== Homo sapiens ZNF646 – Zinc finger protein 646 ==

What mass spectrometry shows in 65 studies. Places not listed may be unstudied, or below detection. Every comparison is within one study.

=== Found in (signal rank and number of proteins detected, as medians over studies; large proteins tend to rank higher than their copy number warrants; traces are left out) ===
SEM cells  #180 of 8100 (1 study)
skeletal muscle  #1800 of 5100 (1 study)
SK-MEL-28 cells  #2800 of 11000 (1 study)
D283 Med cells  #3000 of 9600 (1 study)
A-498 cells  #2900 of 7400 (1 study)
KBM-7 cells  #3000 of 7500 (1 study)
THP-1 cells  #2600 of 4800 (3 studies, 1900 to 4300)
OVCAR-8 cells  #3600 of 6000 (1 study)
Panc 10.05 cells  #3500 of 5500 (1 study)
RCC4 cells  #3700 of 6300 (1 study)
HEK293 cells  #4100 of 7300 (4 studies, 1000 to 5800)
RC-K8 cells  #4400 of 7800 (1 study)
Ramos cells  #4100 of 6600 (1 study)
Flp-In T-REx 293 cells  #4600 of 8300 (1 study)
TEX cells  #4200 of 6800 (1 study)
JJN-3 cells  #4700 of 8400 (1 study)
induced pluripotent stem cells  #4600 of 8000 (3 studies, 4500 to 6600)
THP-1 macrophages  #4500 of 7100 (1 study)
NCI-H660 cells  #5200 of 9500 (1 study)
A549 cells  #4200 of 6200 (1 study)
OCI-Ly1 cells  #4900 of 7900 (1 study)
iPSC-derived cardiomyocytes  #5900 of 11000 (1 study)
embryonic stem cells  #5400 of 9000 (1 study)
CD4+ T cells  #5000 of 7700 (1 study)
foreskin fibroblasts  #5600 of 9000 (1 study)
NCI-H929 cells  #5500 of 8500 (1 study)
MDA-MB-468 cells  #6500 of 11000 (1 study)
ovarian tumor  #5900 of 8900 (1 study)
embryoid bodies  #6300 of 9500 (1 study)
1321N1 cells  #6900 of 11000 (1 study)
LS180 cells  #7100 of 11000 (1 study)
Merkel cell carcinoma xenograft tumor (Homo sapiens with Mus musculus)  #7300 of 11000 (1 study)

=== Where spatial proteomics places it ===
nucleus  NCI-H2009 cells, NCI-H727 cells, HEK293 cells, iNeurons
nucleus, including nucleolus  HCC827 cells, NCI-H322 cells, U251 cells

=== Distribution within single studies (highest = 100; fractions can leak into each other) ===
autonomic ganglia cancer cell lines 100, bone cancer cell lines 89, haematopoietic and lymphoid cancer cell lines 89, esophagus cancer cell lines 78, down to pleura cancer cell lines 35
HCC1937 cells 100, HCC1599 cells 83, MDA-MB-453 cells 65, BT-549 cells 63, down to HCC2157 cells 56
fractions of neural stem cells: nucleus 100, whole 14, cytosol 12

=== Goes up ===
hypoxia (1% O2, 1 week) vs normoxia (21% O2) — human HEK293 wild-type cells — 2.3-fold (n=3)
chronic heat stress 39 °C for 1 day vs 37 °C, wild type — human HEK293T cells — 1.7-fold (n=3)
cysteine-free medium vs complete medium (24 h) — human HEK293T cells — 1.7-fold (n=4)
narciclasine (24 h) vs DMSO — human HMC3 microglial cells — 1.7-fold (n=3)
Torin vs untreated, in quintuple ER-phagy receptor knockout — day-12 induced neurons derived from human H9 embryonic stem cells — 1.4-fold (n=3)
day 4 of differentiation vs day 0 iPSCs — human Ff-I01 iPSCs differentiated into hepatocyte-like cells in 2D culture — 1.7-fold (n=2)
day 7 of differentiation vs day 0 iPSCs — human Ff-I01 iPSCs differentiated into hepatocyte-like cells in 2D culture — 4.7-fold (n=3)
day 9 of differentiation vs day 0 iPSCs — human Ff-I01 iPSCs differentiated into hepatocyte-like cells in 2D culture — 3.6-fold (n=3)
day 11 of differentiation vs day 0 iPSCs — human Ff-I01 iPSCs differentiated into hepatocyte-like cells in 2D culture — 2.9-fold (n=3)
activation for 6 h vs unstimulated — human Jurkat T cells — 1.7-fold (n=3)
chronic BRAF-inhibitor resistant vs parental, both DMSO-treated — human K029A melanoma cells — 1.7-fold (n=3)
large cell neuroendocrine carcinoma vs adenocarcinoma — early-stage non-small cell lung cancer tumours — 1.4-fold (n=10)
500 nM brequinar (7 days) vs DMSO — human PaTu-8902 pancreatic cancer cells — 1.6-fold (n=3)
5 uM brequinar (7 days) vs DMSO — human PaTu-8902 pancreatic cancer cells — 1.5-fold (n=3)
5 uM brequinar (24 h) vs DMSO — human PaTu-8988T pancreatic cancer cells — 1.6-fold (n=3)
4 days vs 0 min of differentiation — human pluripotent stem cells differentiating into cerebral organoids — 1.5-fold (n=4)
8 days vs 0 min of differentiation — human pluripotent stem cells differentiating into cerebral organoids — 1.5-fold (n=4)

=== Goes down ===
embryoid body differentiation vs undifferentiated stem cells — embryoid bodies differentiated from human HS980 embryonic stem cells vs human HS980 embryonic stem cells — 1.3-fold (n=3)
serum starvation (0.01% FBS, 1 day) vs complete medium — proliferative early-passage human IMR90 lung fibroblasts — 1.7-fold (n=3)
day 1 vs day 0 of neuronal differentiation — H9 human embryonic stem cells differentiating into induced neurons by NGN2 induction — 1.4-fold (n=2)
day 2 vs day 0 of neuronal differentiation — H9 human embryonic stem cells differentiating into induced neurons by NGN2 induction — 1.6-fold (n=2)
day 7 of neuronal induction vs undifferentiated iPSCs — human iPSC-derived cells carrying doxycycline-inducible NGN2, cultured feeder-free — 2.4-fold (n=3)
day 14 of neuronal induction vs undifferentiated iPSCs — human iPSC-derived cells carrying doxycycline-inducible NGN2, cultured feeder-free — 2.5-fold (n=3)
iPSC 201B7 vs parental dermal fibroblasts — human induced pluripotent stem cells 201B7 vs human dermal fibroblasts HDF1388 in culture — 1.7-fold (n=3)
iPSC-derived endothelial cells (day 21) vs undifferentiated iPSCs — human iPSC-derived endothelial cells vs human induced pluripotent stem cells — quantified only in iPSC (n=3)
day 17 of differentiation vs day 0 — human induced pluripotent stem cells differentiated into keratinocytes in culture — 1.8-fold (n=5)
day 10 of neuronal differentiation vs undifferentiated iPSCs — human KOLF2.1J iPSCs differentiated into neurons in culture — 2-fold (n=5)
day 14 of neuronal differentiation vs undifferentiated iPSCs — human KOLF2.1J iPSCs differentiated into neurons in culture — 3.6-fold (n=5)
day 21 of neuronal differentiation vs undifferentiated iPSCs — human KOLF2.1J iPSCs differentiated into neurons in culture — 2.7-fold (n=5)
10-fold excess cysteine vs complete medium (24 h) — human K562 cells — 1.9-fold (n=4)
RMC-7977 (168 h) vs DMSO — human PANC-1 pancreatic cancer cells — 1.6-fold (n=3)
differentiation for 10 days vs undifferentiated, wild type — human SH-SY5Y neuroblastoma cells — 1.7-fold (n=3)
MVA infection (4 h) vs mock-infected (4 h) — PMA-differentiated human THP-1 macrophages — 1.3-fold (n=2)
MVA infection (12 h) vs mock-infected (12 h) — PMA-differentiated human THP-1 macrophages — 1.6-fold (n=2)
MVA infection with cytosine arabinoside (12 h) vs mock-infected (12 h) — PMA-differentiated human THP-1 macrophages — 1.7-fold (n=2)

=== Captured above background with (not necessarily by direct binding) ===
anti-SND1 pull-down vs IgG, uninfected cells — co-immunoprecipitations from human A549-ACE2 cells — 2.2-fold (n=2)
C/EBPα p42-BirA vs BirA alone — neutravidin pull-downs of biotinylated proteins from human NB4 cells expressing BirA ligase — 5-fold (n=8)
C/EBPα p30-BirA vs BirA alone — neutravidin pull-downs of biotinylated proteins from human NB4 cells expressing BirA ligase — 5.3-fold (n=4)
EZH2 ProtA-TurboID vs IgG control, after DMSO — human NCI-H69 small cell lung cancer cells — 2.7-fold (n=3)
anti-SUMO2/3 IP vs control IgG IP, in wild-type cells — immunoprecipitates from human U2OS cells — quantified only in WT SUMO2/3 IP (n=3)
anti-SUMO2/3 IP vs control IgG IP, in SENP3 knockout cells — immunoprecipitates from human U2OS cells — quantified only in KO SUMO2/3 IP (n=3)
H3K9me3-targeted ProtA-Turbo vs IgG-targeted control — streptavidin pull-downs after antibody-targeted ProtA-Turbo biotinylation in human U937 cells — quantified only in H3K9me3 targeted (n=3)

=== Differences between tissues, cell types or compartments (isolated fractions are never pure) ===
nucleus vs cytosol, resting cells — Homo sapiens CD4+ T cells — 2.7-fold higher (n=3)
nucleus vs whole cell input — human neural stem cells — 5.9-fold higher (n=4)
nucleus vs cytosol — human neural stem cells — 8.5-fold higher (n=4)

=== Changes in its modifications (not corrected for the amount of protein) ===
K1191 acetylation (O15015): MS-275 (3 µM, 24 h) vs untreated — human HAP1 cells — 1.6-fold lower (n=3)
K1191 acetylation (O15015): HDAC3 knockout with catalytically inactive HDAC3 vs wild type — human HAP1 cells — 2-fold higher (n=3)
S1035 phosphorylation (O15015): 10% serum (10 min) vs untreated — human HaCaT cells — 2.7-fold higher (n=4)
S1775 phosphorylation (O15015): 10% serum (10 min) vs untreated — human HaCaT cells — 43-fold higher (n=4)
S1775 phosphorylation (O15015): 10% serum (10 min) vs untreated — human MIA PaCa-2 cells — 3.8-fold higher (n=4)
S930 phosphorylation (O15015): vvDD-IL2 vaccinia virus infection vs mock — human PANC-1 pancreatic carcinoma cells — 1.6-fold lower (n=4)